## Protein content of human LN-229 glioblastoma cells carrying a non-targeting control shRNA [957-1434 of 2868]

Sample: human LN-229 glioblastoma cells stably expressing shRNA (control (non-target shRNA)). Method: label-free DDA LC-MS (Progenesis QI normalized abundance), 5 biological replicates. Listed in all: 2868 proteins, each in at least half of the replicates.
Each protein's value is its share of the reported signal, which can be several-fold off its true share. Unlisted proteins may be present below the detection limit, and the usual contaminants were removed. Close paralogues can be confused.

Dipeptidyl peptidase 1 (CTSC): 110 ppm; Aminopeptidase B (RNPEP): 110 ppm; Signal recognition particle subunit SRP68 (SRP68): 110 ppm; Coatomer subunit gamma-2 (COPG2): 110 ppm; Signal transducer and activator of transcription 1-alpha/beta (STAT1): 110 ppm; Replication protein A 14 kDa subunit (RPA3): 110 ppm; Signal recognition particle 14 kDa protein (SRP14): 110 ppm; U4/U6 small nuclear ribonucleoprotein Prp4 (PRPF4): 110 ppm; SWI/SNF-related matrix-associated actin-dependent regulator of chromatin subfamily A member 5 (SMARCA5): 110 ppm; Sorting nexin-5 (SNX5): 110 ppm; Transcriptional regulator protein Pur-beta (PURB): 110 ppm; Large ribosomal subunit protein eL18 (RPL18): 110 ppm; Protein TFG (TFG): 110 ppm; Lymphokine-activated killer T-cell-originated protein kinase (PBK): 110 ppm; Serine/threonine-protein phosphatase 5 (PPP5C): 110 ppm; Serpin B6 (SERPINB6): 110 ppm; Drebrin (DBN1): 110 ppm; Glycylpeptide N-tetradecanoyltransferase 1 (NMT1): 110 ppm; Developmentally-regulated GTP-binding protein 1 (DRG1): 110 ppm; L-xylulose reductase (DCXR): 110 ppm; ATP synthase peripheral stalk subunit b, mitochondrial (ATP5PB): 110 ppm; Ubiquitin-associated protein 2-like (UBAP2L): 110 ppm; Translocon-associated protein subunit alpha (SSR1): 110 ppm; NADH dehydrogenase [ubiquinone] iron-sulfur protein 2, mitochondrial (NDUFS2): 110 ppm; Protein PRRC2C (PRRC2C): 110 ppm; NEDD8-activating enzyme E1 catalytic subunit (UBA3): 110 ppm; 4-trimethylaminobutyraldehyde dehydrogenase (ALDH9A1): 110 ppm; Serine/arginine-rich splicing factor 6 (SRSF6): 110 ppm; COP9 signalosome complex subunit 1 (GPS1): 110 ppm; Nucleolysin TIAR (TIAL1): 110 ppm.
Protein diaphanous homolog 1 (DIAPH1): 110 ppm; Dynamin-like GTPase OPA1, mitochondrial (OPA1): 110 ppm; Transcription elongation regulator 1 (TCERG1): 110 ppm; Spliceosome associated factor 3, U4/U6 recycling protein (SART3): 110 ppm; Isocitrate dehydrogenase [NADP], mitochondrial (IDH2): 110 ppm; 26S proteasome non-ATPase regulatory subunit 5 (PSMD5): 110 ppm; S-phase kinase-associated protein 1 (SKP1): 100 ppm; Radixin (RDX): 100 ppm; Protein DEK (DEK): 100 ppm; ATP synthase peripheral stalk subunit d, mitochondrial (ATP5PD): 100 ppm; U4/U6.U5 tri-snRNP-associated protein 1 (SART1): 100 ppm; Four and a half LIM domains protein 2 (FHL2): 100 ppm; Transmembrane 9 superfamily member 3 (TM9SF3): 100 ppm; Pyruvate dehydrogenase E1 component subunit beta, mitochondrial (PDHB): 100 ppm; Vesicle-trafficking protein SEC22b (SEC22B): 100 ppm; Alpha-centractin (ACTR1A/ACTR1B): 100 ppm; Ras-related protein Rab-18 (RAB18): 100 ppm; Exportin-T (XPOT): 100 ppm; Protein PBDC1 (PBDC1): 100 ppm; Exosome complex exonuclease RRP44 (DIS3): 100 ppm; Histone H2A type 1-A (H2AC1/H2AC21): 100 ppm; Transcription factor BTF3 (BTF3): 100 ppm; AP-2 complex subunit alpha-1 (AP2A1): 100 ppm; Synaptic vesicle membrane protein VAT-1 homolog (VAT1): 100 ppm; Pinin (PNN): 100 ppm; Ras-related protein Rab-14 (RAB14): 100 ppm; Small ribosomal subunit protein uS19 (RPS15): 100 ppm; NAD(P) transhydrogenase, mitochondrial (NNT): 100 ppm; NSFL1 cofactor p47 (NSFL1C): 100 ppm; Xaa-Pro dipeptidase (PEPD): 100 ppm.
Ataxin-2-like protein (ATXN2L): 100 ppm; UV excision repair protein RAD23 homolog B (RAD23B): 100 ppm; mRNA export factor RAE1 (RAE1): 100 ppm; Histone deacetylase 1 (HDAC1): 100 ppm; Dynactin subunit 2 (DCTN2): 99 ppm; Rho-related GTP-binding protein RhoC (RHOC): 98 ppm; Syntaxin-binding protein 1 (STXBP1): 98 ppm; F-box only protein 22 (FBXO22): 98 ppm; Fanconi anemia group I protein (FANCI): 98 ppm; DNA polymerase delta catalytic subunit (POLD1): 98 ppm; Protein S100-A11 (S100A11): 98 ppm; COP9 signalosome complex subunit 6 (COPS6): 97 ppm; Eukaryotic translation initiation factor 1 (EIF1): 97 ppm; Emerin (EMD): 97 ppm; Laminin subunit beta-1 (LAMB1): 97 ppm; PDZ and LIM domain protein 7 (PDLIM7): 97 ppm; Parafibromin (CDC73): 97 ppm; U5 small nuclear ribonucleoprotein 40 kDa protein (SNRNP40): 97 ppm; Dolichyl-diphosphooligosaccharide--protein glycosyltransferase subunit STT3B (STT3B): 97 ppm; Nucleolar protein 6 (NOL6): 96 ppm; Exosome complex component RRP45 (EXOSC9): 96 ppm; Serine/threonine-protein phosphatase PGAM5, mitochondrial (PGAM5): 96 ppm; pre-rRNA 2'-O-ribose RNA methyltransferase FTSJ3 (FTSJ3): 96 ppm; Nuclear pore complex protein Nup160 (NUP160): 96 ppm; Serine/arginine-rich splicing factor 5 (SRSF5): 96 ppm; Glutamate--cysteine ligase regulatory subunit (GCLM): 96 ppm; ATP synthase F(0) complex subunit g, mitochondrial (ATP5MG): 96 ppm; G-rich sequence factor 1 (GRSF1): 96 ppm; ADP-ribosylation factor-like protein 1 (ARL1): 95 ppm; Nuclear pore complex protein Nup50 (NUP50): 95 ppm.
OCIA domain-containing protein 1 (OCIAD1): 95 ppm; Acidic leucine-rich nuclear phosphoprotein 32 family member B (ANP32B): 95 ppm; SUMO-conjugating enzyme UBC9 (UBE2I): 95 ppm; NADH-ubiquinone oxidoreductase 75 kDa subunit, mitochondrial (NDUFS1): 95 ppm; Proteasome assembly chaperone 2 (PSMG2): 95 ppm; Mitochondrial import receptor subunit TOM22 homolog (TOMM22): 95 ppm; Histone-binding protein RBBP7 (RBBP7): 95 ppm; Prolyl 3-hydroxylase 1 (P3H1): 94 ppm; Sorting nexin-1 (SNX1): 94 ppm; Ubiquitin carboxyl-terminal hydrolase 14 (USP14): 94 ppm; MICOS complex subunit MIC19 (CHCHD3): 94 ppm; Small ribosomal subunit protein uS14 (RPS29): 93 ppm; COP9 signalosome complex subunit 2 (COPS2): 93 ppm; Ribonucleoprotein PTB-binding 1 (RAVER1): 93 ppm; Activated RNA polymerase II transcriptional coactivator p15 (SUB1): 93 ppm; Nuclear pore complex protein Nup153 (NUP153): 93 ppm; Cathepsin B (CTSB): 93 ppm; RNA polymerase II-associated factor 1 homolog (PAF1): 93 ppm; Cyclin-dependent kinase 6 (CDK6): 93 ppm; Mitochondrial import inner membrane translocase subunit TIM50 (TIMM50): 93 ppm; Bifunctional 3'-phosphoadenosine 5'-phosphosulfate synthase 2 (PAPSS2): 93 ppm; Cleavage stimulation factor subunit 1 (CSTF1): 92 ppm; Protein AHNAK2 (AHNAK2): 92 ppm; Cation-dependent mannose-6-phosphate receptor (M6PR): 92 ppm; SAP domain-containing ribonucleoprotein (SARNP): 92 ppm; Mitochondrial import inner membrane translocase subunit TIM44 (TIMM44): 92 ppm; AP-1 complex subunit mu-1 (AP1M1): 92 ppm; Tubulin alpha-3C/D chain (TUBA3C): 92 ppm; Very-long-chain enoyl-CoA reductase (TECR): 91 ppm; AP-1 complex subunit gamma-1 (AP1G1): 91 ppm.
Platelet-activating factor acetylhydrolase IB subunit alpha1 (PAFAH1B3): 91 ppm; BUB3-interacting and GLEBS motif-containing protein ZNF207 (ZNF207): 91 ppm; Beta-2-microglobulin (B2M): 91 ppm; Condensin complex subunit 2 (NCAPH): 91 ppm; 1-phosphatidylinositol 4,5-bisphosphate phosphodiesterase gamma-1 (PLCG1): 90 ppm; Barrier-to-autointegration factor (BANF1): 90 ppm; Ribosome biogenesis protein BRX1 homolog (BRIX1): 90 ppm; Acetyl-CoA acetyltransferase, cytosolic (ACAT2): 90 ppm; Profilin-2 (PFN2): 90 ppm; Gamma-glutamylcyclotransferase (GGCT): 90 ppm; Ribosome maturation protein SBDS (SBDS): 90 ppm; Hepatocyte growth factor-regulated tyrosine kinase substrate (HGS): 90 ppm; Alkyldihydroxyacetonephosphate synthase, peroxisomal (AGPS): 89 ppm; Thyroid receptor-interacting protein 6 (TRIP6): 89 ppm; HLA class II histocompatibility antigen gamma chain (CD74): 88 ppm; Adapter molecule crk (CRK): 88 ppm; Anamorsin (CIAPIN1): 88 ppm; Ubiquitin-like modifier-activating enzyme 6 (UBA6): 88 ppm; Protein phosphatase 1F (PPM1F): 88 ppm; Serine/threonine-protein phosphatase 2A activator (PTPA): 88 ppm; DNA-directed RNA polymerases I, II, and III subunit RPABC3 (POLR2H): 88 ppm; Transcription elongation factor SPT6 (SUPT6H): 88 ppm; Exosome complex component RRP42 (EXOSC7): 88 ppm; General vesicular transport factor p115 (USO1): 87 ppm; Signal peptidase complex catalytic subunit SEC11A (SEC11A): 87 ppm; Intraflagellar transport protein 25 homolog (IFT25): 87 ppm; Protein phosphatase methylesterase 1 (PPME1): 87 ppm; Drebrin-like protein (DBNL): 87 ppm; COP9 signalosome complex subunit 5 (COPS5): 86 ppm; Dynactin subunit 1 (DCTN1): 86 ppm.
Tubulin gamma-1 chain (TUBG1): 86 ppm; Hypoxanthine-guanine phosphoribosyltransferase (HPRT1): 85 ppm; Protein unc-45 homolog A (UNC45A): 85 ppm; U1 small nuclear ribonucleoprotein C (SNRPC): 85 ppm; Nucleolar complex protein 2 homolog (NOC2L): 85 ppm; Heterogeneous nuclear ribonucleoprotein H2 (HNRNPH2): 85 ppm; Caveolae-associated protein 1 (CAVIN1): 85 ppm; Glycerol-3-phosphate acyltransferase 3 (GPAT3): 85 ppm; Mitochondrial-processing peptidase subunit beta (PMPCB): 85 ppm; Glyoxalase domain-containing protein 4 (GLOD4): 85 ppm; Ras-related protein Rap-1b (RAP1B/RAP1BL): 85 ppm; Tubulin beta-2B chain (TUBB2B): 85 ppm; Sterol-4-alpha-carboxylate 3-dehydrogenase, decarboxylating (NSDHL): 84 ppm; Large ribosomal subunit protein mL37 (MRPL37): 84 ppm; Enhancer of mRNA-decapping protein 4 (EDC4): 84 ppm; D-dopachrome decarboxylase (DDT): 84 ppm; DNA dC->dU-editing enzyme APOBEC-3B (APOBEC3B): 84 ppm; Prosaposin (PSAP): 84 ppm; Rho GTPase-activating protein 1 (ARHGAP1): 84 ppm; Cleavage stimulation factor subunit 2 (CSTF2): 84 ppm; Transcriptional activator protein Pur-alpha (PURA): 83 ppm; Dual specificity calcium/calmodulin-dependent 3',5'-cyclic nucleotide phosphodiesterase 1C (PDE1C): 83 ppm; Nuclear factor NF-kappa-B p100 subunit (NFKB2): 83 ppm; Histone acetyltransferase type B catalytic subunit (HAT1): 83 ppm; Guanine nucleotide-binding protein G(I)/G(S)/G(T) subunit beta-2 (GNB2): 83 ppm; Glia-derived nexin (SERPINE2): 82 ppm; Sorting nexin-3 (SNX3): 82 ppm; Omega-amidase NIT2 (NIT2): 82 ppm; S-methyl-5'-thioadenosine phosphorylase (MTAP): 82 ppm; Very-long-chain (3R)-3-hydroxyacyl-CoA dehydratase 3 (HACD3): 82 ppm.
Platelet-activating factor acetylhydrolase IB subunit alpha2 (PAFAH1B2): 82 ppm; Cell adhesion molecule 4 (CADM4): 82 ppm; Twinfilin-1 (TWF1): 81 ppm; Small COPII coat GTPase SAR1A (SAR1A): 81 ppm; Lysosome-associated membrane glycoprotein 1 (LAMP1): 81 ppm; (E3-independent) E2 ubiquitin-conjugating enzyme (UBE2O): 81 ppm; Glutathione S-transferase Mu 3 (GSTM3): 81 ppm; Multifunctional methyltransferase subunit TRM112-like protein (TRMT112): 81 ppm; Stromal cell-derived factor 2-like protein 1 (SDF2L1): 81 ppm; cAMP-dependent protein kinase type II-alpha regulatory subunit (PRKAR2A): 80 ppm; Rho guanine nucleotide exchange factor 2 (ARHGEF2): 80 ppm; Sterol carrier protein 2 (SCP2): 80 ppm; Cytoplasmic dynein 1 light intermediate chain 2 (DYNC1LI2): 80 ppm; Interferon-induced, double-stranded RNA-activated protein kinase (EIF2AK2): 80 ppm; Signal peptidase complex subunit 2 (SPCS2): 80 ppm; Nuclear pore complex protein Nup133 (NUP133): 80 ppm; Phosphoserine phosphatase (PSPH): 80 ppm; Transcription elongation factor SPT5 (SUPT5H): 80 ppm; Oxygen-dependent coproporphyrinogen-III oxidase, mitochondrial (CPOX): 80 ppm; N-acylneuraminate cytidylyltransferase (CMAS): 80 ppm; GPI-anchor transamidase component PIGT (PIGT): 79 ppm; LRP chaperone MESD (MESD): 79 ppm; Prefoldin subunit 3 (VBP1): 79 ppm; Protein kinase C delta type (PRKCD): 79 ppm; Insulin-degrading enzyme (IDE): 78 ppm; Mitochondrial disaggregase (CLPB): 78 ppm; Exosome complex component RRP43 (EXOSC8): 78 ppm; Exosome complex component RRP4 (EXOSC2): 78 ppm; Serine hydroxymethyltransferase, cytosolic (SHMT1): 77 ppm; U2 small nuclear ribonucleoprotein B'' (SNRPB2): 77 ppm.
N-acetylneuraminate-9-phosphate synthase (NANS): 77 ppm; Luc7-like protein 3 (LUC7L3): 77 ppm; Serine/threonine-protein phosphatase 2A 55 kDa regulatory subunit B alpha isoform (PPP2R2A): 77 ppm; Ribosomal protein S6 kinase alpha-1 (RPS6KA1): 77 ppm; 2',5'-phosphodiesterase 12 (PDE12): 77 ppm; Transcription factor SOX-10 (SOX10): 77 ppm; KH domain-containing RNA-binding protein QKI (QKI): 77 ppm; CUGBP Elav-like family member 1 (CELF1): 77 ppm; Methionine aminopeptidase 1 (METAP1): 77 ppm; Signal peptidase complex subunit 3 (SPCS3): 77 ppm; ATPase family AAA domain-containing protein 3B (ATAD3B): 77 ppm; Epidermal growth factor receptor kinase substrate 8 (EPS8): 76 ppm; Exportin-7 (XPO7): 76 ppm; DnaJ homolog subfamily C member 7 (DNAJC7): 76 ppm; Procollagen galactosyltransferase 1 (COLGALT1): 76 ppm; 3-mercaptopyruvate sulfurtransferase (MPST): 76 ppm; Coatomer subunit zeta-1 (COPZ1): 76 ppm; Microsomal glutathione S-transferase 1 (MGST1): 76 ppm; PRKC apoptosis WT1 regulator protein (PAWR): 76 ppm; SEC23-interacting protein (SEC23IP): 76 ppm; Aladin (AAAS): 76 ppm; WD repeat-containing protein 43 (WDR43): 76 ppm; Ubiquitin-conjugating enzyme E2 T (UBE2T): 75 ppm; U4/U6 small nuclear ribonucleoprotein Prp31 (PRPF31): 75 ppm; Guanine nucleotide-binding protein G(I)/G(S)/G(T) subunit beta-1 (GNB1): 75 ppm; Glycogen phosphorylase, liver form (PYGL): 75 ppm; Small ribosomal subunit protein mS29 (DAP3): 75 ppm; Hsp70-binding protein 1 (HSPBP1): 75 ppm; Large proline-rich protein BAG6 (BAG6): 75 ppm; Protein flightless-1 homolog (FLII): 74 ppm.
ATP-dependent 6-phosphofructokinase, liver type (PFKL): 74 ppm; Phosducin-like protein 3 (PDCL3): 74 ppm; Thymidylate synthase (TYMS): 74 ppm; Cytochrome c oxidase subunit 5B, mitochondrial (COX5B): 74 ppm; Far upstream element-binding protein 3 (FUBP3): 74 ppm; Acyl-protein thioesterase 1 (LYPLA1): 74 ppm; DNA-directed RNA polymerase I subunit RPA1 (POLR1A): 74 ppm; COP9 signalosome complex subunit 3 (COPS3): 73 ppm; Transmembrane emp24 domain-containing protein 9 (TMED9): 73 ppm; Phenylalanine--tRNA ligase alpha subunit (FARSA): 73 ppm; Proline-, glutamic acid- and leucine-rich protein 1 (PELP1): 73 ppm; BRCA2 and CDKN1A-interacting protein (BCCIP): 73 ppm; Histone H3.3 (H3-3A): 73 ppm; Replication factor C subunit 4 (RFC4): 73 ppm; Transformer-2 protein homolog alpha (TRA2A): 73 ppm; Transmembrane protein 33 (TMEM33): 72 ppm; Chromobox protein homolog 5 (CBX5): 72 ppm; Lysosomal protective protein (CTSA): 72 ppm; Adenylate kinase isoenzyme 1 (AK1): 72 ppm; Cyclin-dependent kinase 5 (CDK5): 72 ppm; Mannose-1-phosphate guanylyltransferase catalytic subunit beta (GMPPB): 72 ppm; Protein NDRG3 (NDRG3): 72 ppm; Tropomodulin-3 (TMOD3): 72 ppm; Ubiquitin carboxyl-terminal hydrolase 19 (USP19): 72 ppm; N-alpha-acetyltransferase 50 (NAA50): 72 ppm; Acetyl-coenzyme A synthetase 2-like, mitochondrial (ACSS1): 71 ppm; Vacuolar protein sorting-associated protein 4B (VPS4B): 71 ppm; Protein BUD31 homolog (BUD31): 71 ppm; CYFIP-related Rac1 interactor B (CYRIB): 71 ppm; DNA-directed RNA polymerase II subunit RPB1 (POLR2A): 71 ppm.
ATPase GET3 (GET3): 71 ppm; Peptidyl-prolyl cis-trans isomerase FKBP3 (FKBP3): 70 ppm; Lysine-specific histone demethylase 1A (KDM1A): 70 ppm; Vesicle-associated membrane protein-associated protein A (VAPA): 70 ppm; Superkiller complex protein 8 (SKIC8): 70 ppm; ADP-ribosylation factor 6 (ARF6): 70 ppm; E3 ubiquitin-protein ligase BRE1B (RNF40): 70 ppm; Importin subunit alpha-4 (KPNA3): 70 ppm; Large ribosomal subunit protein eL19 (RPL19): 70 ppm; Bifunctional 3'-phosphoadenosine 5'-phosphosulfate synthase 1 (PAPSS1): 69 ppm; TELO2-interacting protein 1 homolog (TTI1): 69 ppm; Serine/arginine-rich splicing factor 11 (SRSF11): 69 ppm; DnaJ homolog subfamily C member 9 (DNAJC9): 69 ppm; RNA helicase aquarius (AQR): 69 ppm; Prefoldin subunit 2 (PFDN2): 69 ppm; Transducin beta-like protein 3 (TBL3): 69 ppm; Serine/threonine-protein phosphatase PP1-alpha catalytic subunit (PPP1CA): 69 ppm; Elongin-B (ELOB): 69 ppm; NEDD8-activating enzyme E1 regulatory subunit (NAE1): 68 ppm; DnaJ homolog subfamily A member 3, mitochondrial (DNAJA3): 68 ppm; Cullin-1 (CUL1): 68 ppm; EF-hand domain-containing protein D2 (EFHD2): 68 ppm; Inhibitor of nuclear factor kappa-B kinase-interacting protein (IKBIP): 68 ppm; Kinesin light chain 1 (KLC1): 68 ppm; Annexin A4 (ANXA4): 68 ppm; Symplekin (SYMPK): 68 ppm; Receptor expression-enhancing protein 5 (REEP5): 68 ppm; Clustered mitochondria protein homolog (CLUH/PCDHAC2): 68 ppm; GRB10-interacting GYF protein 2 (GIGYF2): 68 ppm; U3 small nucleolar RNA-associated protein 4 homolog (UTP4): 67 ppm.
Replication factor C subunit 2 (RFC2): 67 ppm; Probable rRNA-processing protein EBP2 (EBNA1BP2): 67 ppm; Golgi apparatus protein 1 (GLG1): 67 ppm; Splicing factor 3A subunit 2 (SF3A2): 67 ppm; Myristoylated alanine-rich C-kinase substrate (MARCKS): 67 ppm; Sister chromatid cohesion protein PDS5 homolog A (PDS5A): 67 ppm; Crk-like protein (CRKL): 67 ppm; Transcriptional repressor p66-beta (GATAD2B): 67 ppm; Mothers against decapentaplegic homolog 3 (SMAD3): 67 ppm; m7GpppX diphosphatase (DCPS): 67 ppm; Regulation of nuclear pre-mRNA domain-containing protein 1B (RPRD1B): 66 ppm; Ubiquitin carboxyl-terminal hydrolase 10 (USP10): 66 ppm; Transmembrane emp24 domain-containing protein 2 (TMED2): 66 ppm; Zinc finger CCCH-type antiviral protein 1 (ZC3HAV1): 66 ppm; 3'(2'),5'-bisphosphate nucleotidase 1 (BPNT1): 66 ppm; H/ACA ribonucleoprotein complex subunit 1 (GAR1): 66 ppm; Sorbitol dehydrogenase (SORD): 66 ppm; Cytochrome c oxidase subunit NDUFA4 (NDUFA4): 66 ppm; Sulfate transporter (SLC26A2): 66 ppm; 60S ribosome subunit biogenesis protein NIP7 homolog (NIP7): 66 ppm; Tubulin-specific chaperone D (TBCD): 65 ppm; Uroporphyrinogen decarboxylase (UROD): 65 ppm; Casein kinase II subunit alpha' (CSNK2A2): 65 ppm; Glutathione S-transferase LANCL1 (LANCL1): 65 ppm; Polyadenylate-binding protein 2 (PABPN1): 65 ppm; Cleavage stimulation factor subunit 3 (CSTF3): 65 ppm; Protein FAM98A (FAM98A): 65 ppm; Zinc transporter 7 (SLC30A7): 65 ppm; TIP41-like protein (TIPRL): 65 ppm; Pleiotropic regulator 1 (PLRG1): 65 ppm.
Prenylcysteine oxidase 1 (PCYOX1): 65 ppm; Rap1 GTPase-activating protein 2 (RAP1GAP2): 65 ppm; Tyrosine-protein phosphatase non-receptor type 11 (PTPN11): 64 ppm; Probable ATP-dependent RNA helicase DDX56 (DDX56): 64 ppm; High mobility group protein B3 (HMGB3): 64 ppm; Atlastin-2 (ATL2): 64 ppm; Chromobox protein homolog 1 (CBX1): 64 ppm; Pyrroline-5-carboxylate reductase 1, mitochondrial (PYCR1): 64 ppm; WD repeat-containing protein 36 (WDR36): 64 ppm; PDZ domain-containing protein GIPC1 (GIPC1): 63 ppm; Calcium load-activated calcium channel (TMCO1): 63 ppm; 1,4-alpha-glucan-branching enzyme (GBE1): 63 ppm; Enhancer of rudimentary homolog (ERH): 62 ppm; SH3 domain-containing kinase-binding protein 1 (SH3KBP1): 62 ppm; Ubiquitin-conjugating enzyme E2 C (UBE2C): 62 ppm; Small glutamine-rich tetratricopeptide repeat-containing protein alpha (SGTA): 62 ppm; Peptidyl-tRNA hydrolase 2, mitochondrial (PTRH2): 62 ppm; CDGSH iron-sulfur domain-containing protein 2 (CISD2): 62 ppm; AP-3 complex subunit beta-1 (AP3B1): 62 ppm; Surfeit locus protein 4 (SURF4): 62 ppm; Tyrosine--tRNA ligase, mitochondrial (YARS2): 62 ppm; SRA stem-loop-interacting RNA-binding protein, mitochondrial (SLIRP): 62 ppm; Neurolysin, mitochondrial (NLN): 62 ppm; Core-binding factor subunit beta (CBFB): 62 ppm; Cytochrome b5 type B (CYB5B): 62 ppm; Uridine 5'-monophosphate synthase (UMPS): 61 ppm; Pre-mRNA-processing factor 40 homolog A (PRPF40A): 61 ppm; Vitamin K epoxide reductase complex subunit 1 (VKORC1): 61 ppm; Beta-catenin-like protein 1 (CTNNBL1): 61 ppm; Succinate--CoA ligase [ADP/GDP-forming] subunit alpha, mitochondrial (SUCLG1): 61 ppm.
Vacuolar protein sorting-associated protein 29 (VPS29): 60 ppm; RNA-binding motif protein, X chromosome (RBMX): 60 ppm; Isocitrate dehydrogenase [NAD] subunit beta, mitochondrial (IDH3B): 60 ppm; RNA-binding protein RO60 (RO60): 60 ppm; NudC domain-containing protein 1 (NUDCD1): 60 ppm; Bystin (BYSL): 60 ppm; Methionine adenosyltransferase 2 subunit beta (MAT2B): 60 ppm; Phosphoribosyl pyrophosphate synthase-associated protein 1 (PRPSAP1): 60 ppm; Endothelial protein C receptor (PROCR): 60 ppm; Delta(24)-sterol reductase (DHCR24): 60 ppm; Protein canopy homolog 3 (CNPY3): 59 ppm; ATPase family AAA domain-containing protein 2 (ATAD2): 59 ppm; Small ribosomal subunit protein mS22 (MRPS22): 59 ppm; Mitochondrial proton/calcium exchanger protein (LETM1): 58 ppm; Pyruvate dehydrogenase E1 component subunit alpha, somatic form, mitochondrial (PDHA1): 58 ppm; Growth factor receptor-bound protein 2 (GRB2): 58 ppm; Nucleoporin Nup43 (NUP43): 58 ppm; U6 snRNA-associated Sm-like protein LSm2 (LSM2): 58 ppm; BOS complex subunit NCLN (NCLN): 58 ppm; Pyridoxine-5'-phosphate oxidase (PNPO): 58 ppm; Fructose-2,6-bisphosphatase TIGAR (TIGAR): 58 ppm; Protein transport protein Sec24A (SEC24A): 58 ppm; Actin-related protein 2/3 complex subunit 1A (ARPC1A): 58 ppm; Mitochondrial adenyl nucleotide antiporter SLC25A24 (SLC25A24): 58 ppm; RNA-binding protein 10 (RBM10): 58 ppm; Mitochondrial import receptor subunit TOM20 homolog (TOMM20): 58 ppm; Tumor susceptibility gene 101 protein (TSG101): 58 ppm; Cysteine and histidine-rich domain-containing protein 1 (CHORDC1): 58 ppm; Gamma-interferon-inducible protein 16 (IFI16): 58 ppm; Receptor-type tyrosine-protein phosphatase F (PTPRF): 58 ppm.
Interferon regulatory factor 2-binding protein 2 (IRF2BP2/IRF2BPL): 57 ppm; Tyrosine-protein kinase receptor UFO (AXL): 57 ppm; 28S rRNA (cytosine(4447)-C(5))-methyltransferase (NOP2): 57 ppm; Splicing factor 3B subunit 6 (SF3B6): 57 ppm; Inositol monophosphatase 1 (IMPA1): 57 ppm; PDZ and LIM domain protein 1 (PDLIM1): 57 ppm; Serine/threonine-protein kinase 24 (STK24): 57 ppm; Actin-related protein 2/3 complex subunit 3 (ARPC3): 57 ppm; Sideroflexin-3 (SFXN3): 57 ppm; Runt-related transcription factor 1 (RUNX1): 57 ppm; Threonine--tRNA ligase, mitochondrial (TARS2): 57 ppm; Protein kish-A (TMEM167A): 57 ppm; Kynureninase (KYNU): 56 ppm; Pyrroline-5-carboxylate reductase 2 (PYCR2): 56 ppm; Pre-rRNA-processing protein TSR1 homolog (TSR1): 56 ppm; Putative E3 ubiquitin-protein ligase UBR7 (UBR7): 56 ppm; Protein FAM3C (FAM3C): 56 ppm; LIM and SH3 domain protein 1 (LASP1): 56 ppm; Importin subunit alpha-3 (KPNA4): 56 ppm; F-box-like/WD repeat-containing protein TBL1XR1 (TBL1XR1): 56 ppm; NADH dehydrogenase [ubiquinone] 1 alpha subcomplex subunit 9, mitochondrial (NDUFA9): 55 ppm; RNA polymerase-associated protein CTR9 homolog (CTR9): 55 ppm; COP9 signalosome complex subunit 8 (COPS8): 55 ppm; Nuclear RNA export factor 1 (NXF1): 55 ppm; Septin-8 (SEPTIN8): 55 ppm; RNA-binding protein with serine-rich domain 1 (RNPS1): 55 ppm; Presequence protease, mitochondrial (PITRM1): 55 ppm; V-type proton ATPase subunit d 1 (ATP6V0D1): 55 ppm; Serine/threonine-protein phosphatase 6 catalytic subunit (PPP6C): 55 ppm; Signal transducer and activator of transcription 3 (STAT3): 55 ppm.
ATP-dependent clpX-like chaperone, mitochondrial (CLPX): 55 ppm; Glypican-1 (GPC1): 55 ppm; AP-2 complex subunit sigma (AP2S1): 54 ppm; Serine/threonine-protein kinase OSR1 (OXSR1): 54 ppm; GTPase-activating protein and VPS9 domain-containing protein 1 (GAPVD1): 54 ppm; DNA damage-binding protein 2 (DDB2): 54 ppm; Zinc phosphodiesterase ELAC protein 2 (ELAC2): 54 ppm; NADP-dependent malic enzyme (ME1): 54 ppm; Cleavage and polyadenylation specificity factor subunit 3 (CPSF3): 54 ppm; Immunity-related GTPase family Q protein (IRGQ): 54 ppm; Inosine-5'-monophosphate dehydrogenase 1 (IMPDH1): 54 ppm; Phosphoacetylglucosamine mutase (PGM3): 54 ppm; High mobility group protein B2 (HMGB2): 54 ppm; Large ribosomal subunit protein mL45 (MRPL45): 53 ppm; Alpha-parvin (PARVA): 53 ppm; Protein-L-isoaspartate(D-aspartate) O-methyltransferase (PCMT1): 53 ppm; Serum paraoxonase/arylesterase 2 (PON2): 53 ppm; Leucine-rich repeat and WD repeat-containing protein 1 (LRWD1): 53 ppm; C-terminal-binding protein 1 (CTBP1): 53 ppm; Endothelin-converting enzyme 1 (ECE1): 53 ppm; Beta-hexosaminidase subunit alpha (HEXA): 53 ppm; Periodic tryptophan protein 2 homolog (PWP2): 53 ppm; Saccharopine dehydrogenase-like oxidoreductase (SCCPDH): 53 ppm; Ras-related protein Ral-A (RALA): 53 ppm; Lysosomal acid glucosylceramidase (GBA1): 53 ppm; Microtubule-associated protein 1 light chain 3 beta 2 (MAP1LC3B2/MAP1LC3A): 53 ppm; Muscleblind-like protein 2 (MBNL2): 52 ppm; CD81 antigen (CD81): 52 ppm; CD151 antigen (CD151): 52 ppm; Protein NipSnap homolog 2 (NIPSNAP2): 52 ppm.
Retinoic acid-induced protein 3 (GPRC5A): 52 ppm; Mitochondrial glutamate carrier 1 (SLC25A22): 52 ppm; Nuclear pore complex protein Nup107 (NUP107): 52 ppm; Kinesin light chain 2 (KLC2): 52 ppm; Rho-associated protein kinase 2 (ROCK2): 52 ppm; Cadherin-2 (CDH2): 52 ppm; DBIRD complex subunit ZNF326 (ZNF326): 52 ppm; Eukaryotic initiation factor 4A-II (EIF4A2): 52 ppm; PRA1 family protein 3 (ARL6IP5): 51 ppm; Signal recognition particle receptor subunit alpha (SRPRA): 51 ppm; Zinc finger CCCH domain-containing protein 15 (ZC3H15): 51 ppm; Prostaglandin F2 receptor negative regulator (PTGFRN): 51 ppm; Cell division cycle and apoptosis regulator protein 1 (CCAR1): 51 ppm; FMR1-interacting protein NUFIP2 (NUFIP2): 51 ppm; Cleavage and polyadenylation specificity factor subunit 7 (CPSF7): 51 ppm; V-type proton ATPase subunit E 1 (ATP6V1E1): 51 ppm; Protein transport protein Sec23A (SEC23A): 51 ppm; NAD(P)H-hydrate epimerase (NAXE): 51 ppm; PDZ and LIM domain protein 5 (PDLIM5): 51 ppm; WW domain-binding protein 11 (WBP11): 51 ppm; Integrin beta-3 (ITGB3): 51 ppm; 5'-nucleotidase domain-containing protein 2 (NT5DC2): 51 ppm; SWI/SNF complex subunit SMARCC2 (SMARCC2): 51 ppm; Cyclin-dependent kinase 2 (CDK2): 51 ppm; Integrin-linked kinase-associated serine/threonine phosphatase 2C (ILKAP): 51 ppm; AP-2 complex subunit mu (AP2M1): 51 ppm; Translation initiation factor eIF2B subunit epsilon (EIF2B5): 51 ppm; Plastin-3 (PLS3): 51 ppm.